**Caenorhabditis elegans 15-oxoprostaglandin 13-reductase (CELE_F39B2.3) [O45496]**

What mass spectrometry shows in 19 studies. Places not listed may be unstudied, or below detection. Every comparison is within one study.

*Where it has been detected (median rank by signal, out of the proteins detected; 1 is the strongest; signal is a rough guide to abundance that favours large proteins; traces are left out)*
- whole body: no. 1800 of 5100 (5 studies, 520 to 2900)
- whole animal: no. 1800 of 4700 (4 studies, 1100 to 3000)
- dauer larva: no. 1600 of 3100 (1 study)
- young adult: no. 2200 of 5200 (2 studies, 1800 to 2600)
- whole organism: no. 2200 of 4500 (5 studies, 930 to 2800)

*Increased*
- single whole adult Caenorhabditis elegans worms; adult day 10 vs adult day 1: 2.4x (n=10)
- single whole adult Caenorhabditis elegans worms; adult day 5 vs adult day 1: 1.9x (n=11)
- whole L1 larvae of Caenorhabditis elegans (wild type N2); UV-B (60 mJ/cm2, 6 h) vs mock treatment: 1.6x (n=5)
- whole L1 larvae of Caenorhabditis elegans lin-52(n771) mutants; UV-B (60 mJ/cm2, 6 h) vs mock treatment: 1.6x (n=5)
- whole adult C. elegans worms; daf-2(e1370) vs wild type, both at day 15 of adulthood: 2.2x (n=4)
- 1-day-old adult Caenorhabditis elegans wild-type worms; cisplatin (300 ug/ml, 6 h) vs untreated: 1.6x (n=4)
- 1-day-old adult Caenorhabditis elegans sek-1 mutant worms; cisplatin (300 ug/ml, 6 h) vs untreated, in sek-1 mutants: 1.6x (n=4)